# Haloferax volcanii dhaK (phosphoenolpyruvate--dihydroxyacetone phosphotransferase subunit DhaK)

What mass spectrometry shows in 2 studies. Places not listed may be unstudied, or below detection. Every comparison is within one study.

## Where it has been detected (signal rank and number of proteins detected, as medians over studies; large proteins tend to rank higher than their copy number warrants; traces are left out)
cultured cells | no. 460 of 2200 (1 study)

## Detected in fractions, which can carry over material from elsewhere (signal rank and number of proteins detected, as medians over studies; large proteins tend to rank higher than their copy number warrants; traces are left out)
cultured cells, soluble fraction | no. 420 of 2200 (1 study)
cultured cells, membranes | no. 660 of 2200 (1 study)